azu – Azurin, Pseudomonas aeruginosa [P00282]

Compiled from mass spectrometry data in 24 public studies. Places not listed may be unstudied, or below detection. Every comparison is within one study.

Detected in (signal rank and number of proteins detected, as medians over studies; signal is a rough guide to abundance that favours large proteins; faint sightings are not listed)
• pellicle biofilm [rank 15 of 1800 (1 study)]
• cultured cells [rank 73 of 2700 (15 studies, middle half 16 to 210)]
• intracellular in epithelial cells (Pseudomonas aeruginosa with Homo sapiens) [rank 160 of 4200 (1 study)]
• cultured cells (Pseudomonas aeruginosa with Achromobacter xylosoxidans) [rank 210 of 840 (1 study)]
• cultured cells (Pseudomonas aeruginosa with Pseudomonas phage phiKZ) [rank 850 of 3000 (2 studies, 250 to 1400)]
• cultured cells (Pseudomonas aeruginosa with Pseudomonas phage WCHPA-P1) [rank 2000 of 3400 (1 study)]

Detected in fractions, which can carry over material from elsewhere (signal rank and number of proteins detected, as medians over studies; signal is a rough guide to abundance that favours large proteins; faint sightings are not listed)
• cultured cells, soluble fraction [rank 88 of 2200 (1 study)]
• cultured cells, membranes [rank 140 of 3600 (1 study)]
• cultured cells, culture medium (Pseudomonas aeruginosa with Achromobacter xylosoxidans) [rank 40 of 300 (1 study)]
• cultured cells, culture medium [rank 49 of 440 (3 studies, 2 to 84)]
• cultured cells, extracellular vesicles [rank 160 of 1800 (1 study)]
• cultured cells, cell surface [rank 160 of 930 (1 study)]

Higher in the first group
• hydrogen peroxide (2 h) vs untreated 2 h control [Pseudomonas aeruginosa clinical isolate LESB58 grown in cation-adjusted Mueller-Hinton broth]: 4.5-fold (n=4)
• 10 µM D3 vs DMSO [Pseudomonas aeruginosa PAO1 cells]: 1.9-fold (n=4)

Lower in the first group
• aztreonam (4 h) vs untreated 4 h control [Pseudomonas aeruginosa clinical isolate LESB58 grown in cation-adjusted Mueller-Hinton broth]: 11-fold (n=4)
• carbenicillin (4 h) vs untreated 4 h control [Pseudomonas aeruginosa clinical isolate LESB58 grown in cation-adjusted Mueller-Hinton broth]: 4.5-fold (n=4)
• piperacillin (4 h) vs untreated 4 h control [Pseudomonas aeruginosa clinical isolate LESB58 grown in cation-adjusted Mueller-Hinton broth]: 8.2-fold (n=4)
• carbenicillin (4 h) vs untreated 4 h control [Pseudomonas aeruginosa clinical isolate LESlike1 grown in cation-adjusted Mueller-Hinton broth]: 2.2-fold (n=4)
• oxaborole-resistant mutant 7 vs wild type [Pseudomonas aeruginosa cultured in LB medium to early stationary phase]: quantified only in Wild type (n=4)
• oxaborole-resistant mutant 11 vs wild type [Pseudomonas aeruginosa cultured in LB medium to early stationary phase]: 2-fold (n=4)
• nutrient-replete growth vs 48 h nitrogen starvation [Pseudomonas aeruginosa UCBPP-PA14 cells in MOPS minimal medium]: 4.8-fold (n=4)

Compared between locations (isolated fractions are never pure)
• polyphosphate granule-enriched pellet vs whole cell lysate [Pseudomonas aeruginosa UCBPP-PA14 cells grown in minimal medium]: quantified only in Whole lysate (n=2)